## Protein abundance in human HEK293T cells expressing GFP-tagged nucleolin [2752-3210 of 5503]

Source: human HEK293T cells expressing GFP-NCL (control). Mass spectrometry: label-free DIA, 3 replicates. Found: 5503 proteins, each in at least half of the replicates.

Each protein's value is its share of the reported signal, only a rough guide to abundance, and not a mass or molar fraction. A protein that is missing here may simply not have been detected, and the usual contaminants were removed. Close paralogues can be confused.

2752. LAMTOR1; 48 ppm
2753. NOP53; 48 ppm
2754. MRPL15; 48 ppm
2755. CXADR; 48 ppm
2756. DECR1; 48 ppm
2757. AURKB; 48 ppm
2758. TPRKB; 48 ppm
2759. GCFC2; 48 ppm
2760. SEPTIN6; 48 ppm
2761. SKIC3; 48 ppm
2762. FAM114A2; 48 ppm
2763. EI24; 48 ppm
2764. THTPA; 48 ppm
2765. IBA57; 48 ppm
2766. VPS28; 48 ppm
2767. MASTL; 48 ppm
2768. SPAG5; 48 ppm
2769. PRRC1; 48 ppm
2770. TCEAL4; 48 ppm
2771. SLC35B2; 47 ppm
2772. UNG; 47 ppm
2773. NOL10; 47 ppm
2774. MMUT; 47 ppm
2775. FOXK1; 47 ppm
2776. CHUK; 47 ppm
2777. INCENP; 47 ppm
2778. APOBEC3C; 47 ppm
2779. WASH3P/WASH2P; 47 ppm
2780. EEA1; 47 ppm
2781. TRIP6; 47 ppm
2782. RPS6KB1; 47 ppm
2783. MTARC1; 47 ppm
2784. ASB6; 47 ppm
2785. TMEM161A; 47 ppm
2786. WDR11; 47 ppm
2787. ZC3HAV1L; 47 ppm
2788. DCAF1; 47 ppm
2789. PGM5; 47 ppm
2790. PPP3R1; 47 ppm
2791. MBD3; 47 ppm
2792. PIK3C2A; 47 ppm
2793. NSMCE1; 47 ppm
2794. USP8; 47 ppm
2795. QTRT2; 47 ppm
2796. KDM2A; 47 ppm
2797. NFXL1; 47 ppm
2798. XIAP; 47 ppm
2799. ACTR10; 47 ppm
2800. EZH2; 47 ppm
2801. ATP13A1; 47 ppm
2802. ANKRD28; 47 ppm
2803. MYCBP2; 47 ppm
2804. MED16; 47 ppm
2805. GLRX; 47 ppm
2806. GPKOW; 46 ppm
2807. VPS33A; 46 ppm
2808. CHRAC1; 46 ppm
2809. RPUSD3; 46 ppm
2810. SIN3A; 46 ppm
2811. KGD4; 46 ppm
2812. PRUNE1; 46 ppm
2813. TJP1; 46 ppm
2814. DVL2; 46 ppm
2815. RMDN3; 46 ppm
2816. MRPS31; 46 ppm
2817. IVNS1ABP; 46 ppm
2818. SLMAP; 46 ppm
2819. UTP25; 46 ppm
2820. PNPO; 46 ppm
2821. MRPL20; 46 ppm
2822. POLR1B; 46 ppm
2823. C9orf78; 46 ppm
2824. LZIC; 46 ppm
2825. URGCP; 46 ppm
2826. SDCBP; 46 ppm
2827. MAP3K2; 46 ppm
2828. GCAT; 46 ppm
2829. FASTKD3; 46 ppm
2830. WDR70; 46 ppm
2831. GCLC; 46 ppm
2832. DTNA; 46 ppm
2833. RBPJ; 46 ppm
2834. LIN7C; 46 ppm
2835. FKBP14; 46 ppm
2836. MT-ND4; 46 ppm
2837. OVCA2; 46 ppm
2838. UQCR10; 46 ppm
2839. COA3; 46 ppm
2840. EXOC4; 46 ppm
2841. FANCD2; 45 ppm
2842. DCAKD; 45 ppm
2843. PITPNA; 45 ppm
2844. MGAT2; 45 ppm
2845. FTSJ1; 45 ppm
2846. MCAT; 45 ppm
2847. ATP1B1; 45 ppm
2848. LONP2; 45 ppm
2849. NLRX1; 45 ppm
2850. CMSS1; 45 ppm
2851. NISCH; 45 ppm
2852. RAB11FIP1; 45 ppm
2853. MTR; 45 ppm
2854. BORCS5; 45 ppm
2855. SCARB1; 45 ppm
2856. RAP1GDS1; 45 ppm
2857. NOL8; 45 ppm
2858. CIP2A; 45 ppm
2859. SAMHD1; 45 ppm
2860. B3GALT6; 45 ppm
2861. GALM; 45 ppm
2862. TTF2; 45 ppm
2863. MEAK7; 45 ppm
2864. FOXRED1; 45 ppm
2865. DNA2; 45 ppm
2866. ATP6V0A2; 45 ppm
2867. XPO4; 45 ppm
2868. CAPN7; 45 ppm
2869. C1orf52; 45 ppm
2870. PPIL3; 45 ppm
2871. NF1; 45 ppm
2872. UFSP2; 45 ppm
2873. XRCC4; 45 ppm
2874. RTN4; 45 ppm
2875. ARMC1; 45 ppm
2876. TNIP1; 45 ppm
2877. GPN1; 45 ppm
2878. NECAP2; 45 ppm
2879. MRPS21; 45 ppm
2880. ALDH6A1; 45 ppm
2881. DHX37; 45 ppm
2882. KIF1B; 45 ppm
2883. VASP; 45 ppm
2884. RAB39A; 44 ppm
2885. TBRG4; 44 ppm
2886. RDX; 44 ppm
2887. SLC44A1; 44 ppm
2888. ISY1; 44 ppm
2889. TOE1; 44 ppm
2890. PRKAG1; 44 ppm
2891. ADD3; 44 ppm
2892. PRRC2B; 44 ppm
2893. ERCC4; 44 ppm
2894. STXBP1; 44 ppm
2895. KIAA0930; 44 ppm
2896. TCAF1; 44 ppm
2897. TP53RK; 44 ppm
2898. MTERF3; 44 ppm
2899. TTC5; 44 ppm
2900. ITCH; 44 ppm
2901. HOMER1; 44 ppm
2902. BAG3; 44 ppm
2903. INPPL1; 44 ppm
2904. CMBL; 44 ppm
2905. PBX2; 44 ppm
2906. WDR41; 44 ppm
2907. AKAP17A; 44 ppm
2908. ADAM10; 44 ppm
2909. CARMIL2; 44 ppm
2910. LSM8; 44 ppm
2911. VPS37B; 44 ppm
2912. POLR2I; 44 ppm
2913. SLC25A32; 44 ppm
2914. DNAJC21; 44 ppm
2915. CDK6; 44 ppm
2916. PRKRA; 44 ppm
2917. CCZ1B/CCZ1; 43 ppm
2918. SNX18; 43 ppm
2919. GPALPP1; 43 ppm
2920. TBK1; 43 ppm
2921. ENPP1; 43 ppm
2922. ASF1A; 43 ppm
2923. CDK7; 43 ppm
2924. NUCB2; 43 ppm
2925. RAB8A; 43 ppm
2926. HEBP1; 43 ppm
2927. ANAPC1; 43 ppm
2928. MPZL1; 43 ppm
2929. SLC38A2; 43 ppm
2930. TRIM25; 43 ppm
2931. SCAMP2; 43 ppm
2932. KIF4A; 43 ppm
2933. NCR3LG1; 43 ppm
2934. TIPRL; 43 ppm
2935. GFUS; 43 ppm
2936. WBP4; 43 ppm
2937. ARL6; 43 ppm
2938. SNAPIN; 43 ppm
2939. HDAC6; 43 ppm
2940. XPO6; 43 ppm
2941. FOCAD; 43 ppm
2942. STXBP4; 43 ppm
2943. P3H3; 43 ppm
2944. DNAJB4; 43 ppm
2945. VAMP7; 43 ppm
2946. CNOT10; 43 ppm
2947. AMDHD2; 43 ppm
2948. DECR2; 43 ppm
2949. FIRRM; 43 ppm
2950. NFS1; 43 ppm
2951. MLF2; 43 ppm
2952. DHX34; 43 ppm
2953. LYPLA1; 43 ppm
2954. YME1L1; 43 ppm
2955. TSPAN3; 43 ppm
2956. PITHD1; 43 ppm
2957. PPT2; 42 ppm
2958. UBLCP1; 42 ppm
2959. SPCS3; 42 ppm
2960. XRN1; 42 ppm
2961. RNF181; 42 ppm
2962. GSTK1; 42 ppm
2963. TSG101; 42 ppm
2964. NDUFS4; 42 ppm
2965. KIDINS220; 42 ppm
2966. INTS2; 42 ppm
2967. ZFAND1; 42 ppm
2968. COMMD9; 42 ppm
2969. MIA3; 42 ppm
2970. EXOSC5; 42 ppm
2971. PHIP; 42 ppm
2972. ARID1A; 42 ppm
2973. HDGFL2; 42 ppm
2974. ENDOG; 42 ppm
2975. TIMELESS; 42 ppm
2976. ZC3H7B; 42 ppm
2977. ARAF; 42 ppm
2978. FAM136A; 42 ppm
2979. INA; 42 ppm
2980. NT5C3B; 42 ppm
2981. POLR3E; 42 ppm
2982. MTMR1; 42 ppm
2983. KRI1; 42 ppm
2984. NECTIN2; 42 ppm
2985. EMC7; 42 ppm
2986. GPN3; 42 ppm
2987. HSD17B7; 42 ppm
2988. CDC40; 42 ppm
2989. IVD; 42 ppm
2990. RRAGA; 42 ppm
2991. RABEPK; 42 ppm
2992. TIGAR; 42 ppm
2993. CENPV; 42 ppm
2994. PAXBP1; 42 ppm
2995. RANBP9; 42 ppm
2996. SORT1; 42 ppm
2997. RBFOX2; 42 ppm
2998. POLR2G; 42 ppm
2999. NSUN6; 42 ppm
3000. UBA5; 42 ppm
3001. ABI2; 42 ppm
3002. WASF1; 42 ppm
3003. PRKAR1A; 42 ppm
3004. UTP6; 42 ppm
3005. RIDA; 42 ppm
3006. MTIF2; 42 ppm
3007. DCUN1D5; 42 ppm
3008. ACAD11; 42 ppm
3009. WDR13; 41 ppm
3010. SLC20A1; 41 ppm
3011. FDX1; 41 ppm
3012. BCL10; 41 ppm
3013. CBX1; 41 ppm
3014. MED23; 41 ppm
3015. PPIP5K2; 41 ppm
3016. SNX30; 41 ppm
3017. ARIH1; 41 ppm
3018. RAD18; 41 ppm
3019. DUS3L; 41 ppm
3020. STK10; 41 ppm
3021. FTH1; 41 ppm
3022. MRPS18C; 41 ppm
3023. POGLUT3; 41 ppm
3024. LENG9; 41 ppm
3025. TIMM22; 41 ppm
3026. DIDO1; 41 ppm
3027. PAWR; 41 ppm
3028. CLPTM1; 41 ppm
3029. CTU2; 41 ppm
3030. ERGIC3; 41 ppm
3031. RPP38; 41 ppm
3032. UPF2; 41 ppm
3033. CXorf38; 41 ppm
3034. PRCC; 41 ppm
3035. MSH3; 41 ppm
3036. ERCC3; 41 ppm
3037. RTKN; 41 ppm
3038. SAAL1; 41 ppm
3039. MRPL53; 41 ppm
3040. FECH; 41 ppm
3041. EMC8; 41 ppm
3042. PHAX; 41 ppm
3043. B4GALT1; 41 ppm
3044. LZTFL1; 41 ppm
3045. INTS11; 41 ppm
3046. FCHO2; 41 ppm
3047. PCYT2; 41 ppm
3048. MRPL1; 41 ppm
3049. FDXR; 40 ppm
3050. PRORP; 40 ppm
3051. P3H1; 40 ppm
3052. PDF; 40 ppm
3053. MIX23; 40 ppm
3054. POTEJ; 40 ppm
3055. GBE1; 40 ppm
3056. BRD8; 40 ppm
3057. MRPS5; 40 ppm
3058. VCPIP1; 40 ppm
3059. TMED8; 40 ppm
3060. NARS2; 40 ppm
3061. RPL19; 40 ppm
3062. MEN1; 40 ppm
3063. ANXA4; 40 ppm
3064. VPS51; 40 ppm
3065. UBL4A; 40 ppm
3066. INTS13; 40 ppm
3067. NDRG2; 40 ppm
3068. PIGU; 40 ppm
3069. SLIRP; 40 ppm
3070. CASK; 40 ppm
3071. IFT140; 40 ppm
3072. INTS1; 40 ppm
3073. PLPP6; 40 ppm
3074. PPP6R3; 40 ppm
3075. MTX2; 40 ppm
3076. THEM6; 40 ppm
3077. LXN; 40 ppm
3078. NR2C2AP; 40 ppm
3079. TOPBP1; 40 ppm
3080. UBE4B; 40 ppm
3081. BAG4; 40 ppm
3082. CEP55; 40 ppm
3083. BCKDHA; 40 ppm
3084. EIF4E; 40 ppm
3085. ASRGL1; 40 ppm
3086. INTS14; 40 ppm
3087. UBE2Z; 40 ppm
3088. AGO2; 40 ppm
3089. ASXL2; 40 ppm
3090. NUP42; 40 ppm
3091. DENND10; 40 ppm
3092. PEF1; 40 ppm
3093. MCU; 40 ppm
3094. RDH10; 40 ppm
3095. LARP7; 40 ppm
3096. CIAO2B; 40 ppm
3097. THOC1; 40 ppm
3098. CWF19L2; 40 ppm
3099. ARMCX3; 39 ppm
3100. MARS2; 39 ppm
3101. ATAD2; 39 ppm
3102. METTL13; 39 ppm
3103. YTHDF2; 39 ppm
3104. PALD1; 39 ppm
3105. STAT3; 39 ppm
3106. GDPD1; 39 ppm
3107. CHCHD5; 39 ppm
3108. TASOR; 39 ppm
3109. KIF14; 39 ppm
3110. TOM1; 39 ppm
3111. EXOC1; 39 ppm
3112. MAVS; 39 ppm
3113. SPATS2; 39 ppm
3114. SPC24; 39 ppm
3115. EIF4A2; 39 ppm
3116. GGA2; 39 ppm
3117. TBL1XR1; 39 ppm
3118. CCDC43; 39 ppm
3119. MAP7D1; 39 ppm
3120. POLR1D; 39 ppm
3121. MRPS33; 39 ppm
3122. L1RE1; 39 ppm
3123. SRCAP; 39 ppm
3124. CEP97; 39 ppm
3125. ADAMTS1; 39 ppm
3126. SLC35A4; 39 ppm
3127. SERINC1; 39 ppm
3128. LRCH3; 39 ppm
3129. KLC4; 39 ppm
3130. NDUFS6; 39 ppm
3131. TERF2IP; 39 ppm
3132. UBE3A; 39 ppm
3133. KNL1; 39 ppm
3134. SERPINF1; 39 ppm
3135. LIN28B; 39 ppm
3136. RABGGTB; 39 ppm
3137. UFC1; 39 ppm
3138. ARFIP2; 39 ppm
3139. PIH1D1; 39 ppm
3140. ELP6; 39 ppm
3141. MFN2; 38 ppm
3142. SPRYD4; 38 ppm
3143. RNMT; 38 ppm
3144. GOLGA2; 38 ppm
3145. NIPBL; 38 ppm
3146. TXNL4A; 38 ppm
3147. CDC23; 38 ppm
3148. DERA; 38 ppm
3149. CNPY3; 38 ppm
3150. SPOUT1; 38 ppm
3151. CHD7; 38 ppm
3152. PRPSAP1; 38 ppm
3153. ACSS1; 38 ppm
3154. VPS13C; 38 ppm
3155. IRF2BP2; 38 ppm
3156. ARMC8; 38 ppm
3157. CDK5; 38 ppm
3158. PUM2; 38 ppm
3159. SSU72; 38 ppm
3160. BIN1; 38 ppm
3161. PRIM2; 38 ppm
3162. WASHC4; 38 ppm
3163. MVK; 38 ppm
3164. GTF2E1; 38 ppm
3165. HTATIP2; 38 ppm
3166. TFCP2; 38 ppm
3167. NFU1; 38 ppm
3168. REEP4; 38 ppm
3169. RAB34; 38 ppm
3170. EXTL2; 38 ppm
3171. IQGAP3; 38 ppm
3172. RMDN1; 38 ppm
3173. TTC19; 38 ppm
3174. SRPK2; 38 ppm
3175. SCPEP1; 38 ppm
3176. URB1; 38 ppm
3177. ARFGAP1; 38 ppm
3178. NOM1; 38 ppm
3179. FASTKD5; 38 ppm
3180. UPF3B; 38 ppm
3181. VPS45; 38 ppm
3182. NDUFS5; 38 ppm
3183. LSM1; 38 ppm
3184. TMEM192; 38 ppm
3185. SCRN2; 37 ppm
3186. REXO4; 37 ppm
3187. MYO1E; 37 ppm
3188. CDC34; 37 ppm
3189. PGK2; 37 ppm
3190. BRAT1; 37 ppm
3191. OSTF1; 37 ppm
3192. CALD1; 37 ppm
3193. ZNF503; 37 ppm
3194. CAB39; 37 ppm
3195. ATPAF1; 37 ppm
3196. GFM2; 37 ppm
3197. GSKIP; 37 ppm
3198. INIP; 37 ppm
3199. SNTB2; 37 ppm
3200. LAMB1; 37 ppm
3201. MIOS; 37 ppm
3202. RNGTT; 37 ppm
3203. NUDT12; 37 ppm
3204. TBCD; 37 ppm
3205. PARD3; 37 ppm
3206. DDX11; 37 ppm
3207. NCAPG2; 37 ppm
3208. ERC1; 37 ppm
3209. DDAH1; 37 ppm
3210. BCAP31; 37 ppm